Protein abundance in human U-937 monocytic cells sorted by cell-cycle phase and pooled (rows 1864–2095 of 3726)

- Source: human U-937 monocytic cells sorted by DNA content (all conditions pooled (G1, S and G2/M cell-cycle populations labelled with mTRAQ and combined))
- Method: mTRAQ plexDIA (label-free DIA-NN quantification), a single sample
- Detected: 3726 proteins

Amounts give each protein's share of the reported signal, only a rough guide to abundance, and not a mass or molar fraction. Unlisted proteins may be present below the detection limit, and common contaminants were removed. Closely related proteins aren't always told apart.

gene name	protein	amount (ppm)
NUP50	Nuclear pore complex protein Nup50	68
CIAO1	Probable cytosolic iron-sulfur protein assembly protein CIAO1	68
CARS2	Probable cysteine--tRNA ligase, mitochondrial	68
CD93	Complement component C1q receptor	68
BCAS2	Pre-mRNA-splicing factor SPF27	68
MYCBP	c-Myc-binding protein	68
GCLM	Glutamate--cysteine ligase regulatory subunit	67
CTNNBL1	Beta-catenin-like protein 1	67
DNAJB6	DnaJ homolog subfamily B member 6	67
MDC1	Mediator of DNA damage checkpoint protein 1	67
LYST	Lysosomal-trafficking regulator	67
SACM1L	Phosphatidylinositol-3-phosphatase SAC1	67
CCDC25	Coiled-coil domain-containing protein 25	67
PWP2	Periodic tryptophan protein 2 homolog	67
BID	BH3-interacting domain death agonist	67
ALOX5AP	Arachidonate 5-lipoxygenase-activating protein	67
NUDT15	Nucleotide triphosphate diphosphatase NUDT15	67
ADAR	Double-stranded RNA-specific adenosine deaminase	67
C11orf54	Ester hydrolase C11orf54	66
YME1L1	ATP-dependent zinc metalloprotease YME1L1	66
UBE2G1	Ubiquitin-conjugating enzyme E2 G1	66
PPP1R18	Phostensin	66
GOLPH3	Golgi phosphoprotein 3	66
NDUFV2	NADH dehydrogenase [ubiquinone] flavoprotein 2, mitochondrial	66
CTBP1	C-terminal-binding protein 1	66
PIN4	Peptidyl-prolyl cis-trans isomerase NIMA-interacting 4	66
UTP3	Something about silencing protein 10	66
PREP	Prolyl endopeptidase	66
DDX42	ATP-dependent RNA helicase DDX42	66
VPS26C	Vacuolar protein sorting-associated protein 26C	66
HERC1	Probable E3 ubiquitin-protein ligase HERC1	66
MAP2K2	Dual specificity mitogen-activated protein kinase kinase 2	66
INTS14	Integrator complex subunit 14	65
CD2AP	CD2-associated protein	65
PPAT	Amidophosphoribosyltransferase	65
SLC7A5	Large neutral amino acids transporter small subunit 1	65
KIF4A	Chromosome-associated kinesin KIF4A	65
CIAPIN1	Anamorsin	65
RAB9A	Ras-related protein Rab-9A	65
IFT25	Intraflagellar transport protein 25 homolog	65
IFT27	Intraflagellar transport protein 27 homolog	65
UTP4	U3 small nucleolar RNA-associated protein 4 homolog	65
CHMP2A	Charged multivesicular body protein 2a	65
DDX20	Probable ATP-dependent RNA helicase DDX20	65
PRPSAP2	Phosphoribosyl pyrophosphate synthase-associated protein 2	64
NCSTN	Nicastrin	64
RNF181	E3 ubiquitin-protein ligase RNF181	64
ATP5MK	ATP synthase F(0) complex subunit k, mitochondrial	64
CD2BP2	CD2 antigen cytoplasmic tail-binding protein 2	64
MPG	DNA-3-methyladenine glycosylase	64
UMPS	Uridine 5'-monophosphate synthase	64
RFC2	Replication factor C subunit 2	64
IFIH1	Interferon-induced helicase C domain-containing protein 1	64
CCDC12	Coiled-coil domain-containing protein 12	64
TPRKB	EKC/KEOPS complex subunit TPRKB	64
GATAD2B	Transcriptional repressor p66-beta	64
STAG2	Cohesin subunit SA-2	64
EFL1	Elongation factor-like GTPase 1	64
CHI3L1	Chitinase-3-like protein 1	64
RNF40	E3 ubiquitin-protein ligase BRE1B	64
LSM6	U6 snRNA-associated Sm-like protein LSm6	64
SDHB	Succinate dehydrogenase [ubiquinone] iron-sulfur subunit, mitochondrial	64
KRAS	GTPase KRas	63
GTPBP4	GTP-binding protein 4	63
H1-10	Histone H1.10	63
MRPL4	Large ribosomal subunit protein uL4m	63
EIF2B4	Translation initiation factor eIF2B subunit delta	63
TBL1XR1	F-box-like/WD repeat-containing protein TBL1XR1	63
ACY1	Aminoacylase-1	63
TESC	Calcineurin B homologous protein 3	63
HMG20A	High mobility group protein 20A	63
WDR82	WD repeat-containing protein 82	63
NOMO3/NOMO1/NOMO2	BOS complex subunit NOMO3	63
EIF1AD	Probable RNA-binding protein EIF1AD	63
STX3	Syntaxin-3	63
DGLUCY	D-glutamate cyclase, mitochondrial	63
MOV10	Helicase MOV-10	63
SNRNP27	U4/U6.U5 small nuclear ribonucleoprotein 27 kDa protein	63
UPF3B	Regulator of nonsense transcripts 3B	63
ADISSP	Adipose-secreted signaling protein	63
NUP98	Nuclear pore complex protein Nup98-Nup96	63
JMJD6	Bifunctional arginine demethylase and lysyl-hydroxylase JMJD6	63
NUP54	Nucleoporin p54	63
NUP214	Nuclear pore complex protein Nup214	63
BLVRA	Biliverdin reductase A	63
FHOD1	FH1/FH2 domain-containing protein 1	62
ABI1	Abl interactor 1	62
PSMG1	Proteasome assembly chaperone 1	62
AGTRAP	Type-1 angiotensin II receptor-associated protein	62
TAOK3	Serine/threonine-protein kinase TAO3	62
PPWD1	Peptidylprolyl isomerase domain and WD repeat-containing protein 1	62
SDF4	45 kDa calcium-binding protein	62
BMS1	Ribosome biogenesis protein BMS1 homolog	62
IKBKG	NF-kappa-B essential modulator	62
BST2	Bone marrow stromal antigen 2	62
GET4	Golgi to ER traffic protein 4 homolog	62
COPS3	COP9 signalosome complex subunit 3	62
MFAP1	Microfibrillar-associated protein 1	62
NUP43	Nucleoporin Nup43	61
TXNL4A	Thioredoxin-like protein 4A	61
EMC7	Endoplasmic reticulum membrane protein complex subunit 7	61
WDHD1	WD repeat and HMG-box DNA-binding protein 1	61
MYCBP2	E3 ubiquitin-protein ligase MYCBP2	61
CLNS1A	Methylosome subunit pICln	61
PLOD3	Multifunctional procollagen lysine hydroxylase and glycosyltransferase LH3	61
AFG3L2	Mitochondrial inner membrane m-AAA protease component AFG3L2	61
CLPX	ATP-dependent clpX-like chaperone, mitochondrial	61
WDR12	Ribosome biogenesis protein WDR12	61
RANGRF	Ran guanine nucleotide release factor	61
STAT3	Signal transducer and activator of transcription 3	61
THOC1	THO complex subunit 1	61
CDK6	Cyclin-dependent kinase 6	61
CPT2	Carnitine O-palmitoyltransferase 2, mitochondrial	61
REPS1	RalBP1-associated Eps domain-containing protein 1	60
TMED9	Transmembrane emp24 domain-containing protein 9	60
OSBP	Oxysterol-binding protein 1	60
ARID1A	AT-rich interactive domain-containing protein 1A	60
NCAPH	Condensin complex subunit 2	60
EMC1	ER membrane protein complex subunit 1	60
RPIA	Ribose-5-phosphate isomerase	60
SH3GLB1	Endophilin-B1	60
DAP	Death-associated protein 1	60
ACTR10	Actin-related protein 10	60
AAR2	Protein AAR2 homolog	60
KLC1	Kinesin light chain 1	60
ATP5MG	ATP synthase F(0) complex subunit g, mitochondrial	59
COPG2	Coatomer subunit gamma-2	59
NUDT1	Oxidized purine nucleoside triphosphate hydrolase	59
NSMAF	Protein FAN	59
MRPL13	Large ribosomal subunit protein uL13m	59
TNIK	TRAF2 and NCK-interacting protein kinase	59
DNAJA3	DnaJ homolog subfamily A member 3, mitochondrial	59
UBA5	Ubiquitin-like modifier-activating enzyme 5	59
TFB2M	Dimethyladenosine transferase 2, mitochondrial	59
ZC3H4	Zinc finger CCCH domain-containing protein 4	59
SEC23A	Protein transport protein Sec23A	59
BABAM2	BRISC and BRCA1-A complex member 2	59
MAPT	Microtubule-associated protein tau	59
GNB2	Guanine nucleotide-binding protein G(I)/G(S)/G(T) subunit beta-2	59
MRM3	rRNA methyltransferase 3, mitochondrial	59
MAPKAPK3	MAP kinase-activated protein kinase 3	59
PLA2G4A	Cytosolic phospholipase A2	59
GPKOW	G-patch domain and KOW motifs-containing protein	59
NIBAN1	Protein Niban 1	59
ASL	Argininosuccinate lyase	59
UBE2S	Ubiquitin-conjugating enzyme E2 S	59
AP2S1	AP-2 complex subunit sigma	59
EIF2B1	Translation initiation factor eIF2B subunit alpha	58
MRPL40	Large ribosomal subunit protein mL40	58
STT3B	Dolichyl-diphosphooligosaccharide--protein glycosyltransferase subunit STT3B	58
Mgu	Uroporphyrinogen-III synthase	58
MRI1	Methylthioribose-1-phosphate isomerase	58
MRPS9	Small ribosomal subunit protein uS9m	58
LARS2	Leucine--tRNA ligase, mitochondrial	58
NUF2	Kinetochore protein Nuf2	58
CLSPN	Claspin	58
DLST	Dihydrolipoyllysine-residue succinyltransferase component of 2-oxoglutarate dehydrogenase complex, mitochondrial	58
CHMP4A	Charged multivesicular body protein 4a	58
EXOSC10	Exosome complex component 10	58
GALNS	N-acetylgalactosamine-6-sulfatase	58
PSMD5	26S proteasome non-ATPase regulatory subunit 5	58
ZW10	Centromere/kinetochore protein zw10 homolog	58
NAE1	NEDD8-activating enzyme E1 regulatory subunit	57
AP1B1	AP-1 complex subunit beta-1	57
CHAMP1	Chromosome alignment-maintaining phosphoprotein 1	57
LIMS1	LIM and senescent cell antigen-like-containing domain protein 1	57
ARL3	ADP-ribosylation factor-like protein 3	57
STRN	Striatin	57
H1-0	Histone H1.0	57
NFU1	NFU1 iron-sulfur cluster scaffold homolog, mitochondrial	57
FUCA1	Tissue alpha-L-fucosidase	57
PTER	N-acetyltaurine hydrolase	57
GINS4	DNA replication complex GINS protein SLD5	57
CTR9	RNA polymerase-associated protein CTR9 homolog	57
ARIH1	E3 ubiquitin-protein ligase ARIH1	57
HEATR3	HEAT repeat-containing protein 3	57
ADPRS	ADP-ribosylhydrolase ARH3	57
TNPO3	Transportin-3	57
AP3D1	AP-3 complex subunit delta-1	57
HLA-B	HLA class I histocompatibility antigen, B alpha chain	56
PPAN	Suppressor of SWI4 1 homolog	56
PKN1	Serine/threonine-protein kinase N1	56
MKRN2	E3 ubiquitin-protein ligase makorin-2	56
TOP3A	DNA topoisomerase 3-alpha	56
NPC1	NPC intracellular cholesterol transporter 1	56
POMP	Proteasome maturation protein	56
ELP1	Elongator complex protein 1	56
ARRB1	Beta-arrestin-1	56
PGK2	Phosphoglycerate kinase 2	56
COMMD9	COMM domain-containing protein 9	56
PLEKHF2	Pleckstrin homology domain-containing family F member 2	56
UPF2	Regulator of nonsense transcripts 2	56
GOT1	Aspartate aminotransferase, cytoplasmic	56
PRIM2	DNA primase large subunit	56
RPE	Ribulose-phosphate 3-epimerase	56
RNASEH2B	Ribonuclease H2 subunit B	56
COA6	Cytochrome c oxidase assembly factor 6 homolog	56
SNW1	SNW domain-containing protein 1	56
SCCPDH	Saccharopine dehydrogenase-like oxidoreductase	56
SART1	U4/U6.U5 tri-snRNP-associated protein 1	56
CREB1	Cyclic AMP-responsive element-binding protein 1	56
ZNF638	Zinc finger protein 638	56
ARFGAP2	ADP-ribosylation factor GTPase-activating protein 2	56
SBNO1	Protein strawberry notch homolog 1	56
OTUD6B	Deubiquitinase OTUD6B	56
IRF3	Interferon regulatory factor 3	56
BAG6	Large proline-rich protein BAG6	56
GFM2	Ribosome-releasing factor 2, mitochondrial	55
GMFB	Glia maturation factor beta	55
NFKB1	Nuclear factor NF-kappa-B p105 subunit	55
UFL1	E3 UFM1-protein ligase 1	55
NOL6	Nucleolar protein 6	55
ARHGAP17	Rho GTPase-activating protein 17	55
GRK2	Beta-adrenergic receptor kinase 1	55
SRPK2	SRSF protein kinase 2	55
SKIC2	Superkiller complex protein 2	55
STX7	Syntaxin-7	55
CHCHD3	MICOS complex subunit MIC19	55
RPA2	Replication protein A 32 kDa subunit	55
TIMM8B	Mitochondrial import inner membrane translocase subunit Tim8 B	55
SNRPB2	U2 small nuclear ribonucleoprotein B''	55
ASH2L	Set1/Ash2 histone methyltransferase complex subunit ASH2	55
CEBPA	CCAAT/enhancer-binding protein alpha	55
MAPRE2	Microtubule-associated protein RP/EB family member 2	55
GTF2F1	General transcription factor IIF subunit 1	55
RAB5B	Ras-related protein Rab-5B	55
GPHN	Gephyrin	55
GRSF1	G-rich sequence factor 1	55
SEC31A	Protein transport protein Sec31A	55
SNX5	Sorting nexin-5	55
MEPCE	7SK snRNA methylphosphate capping enzyme	55
MRPS27	Small ribosomal subunit protein mS27	55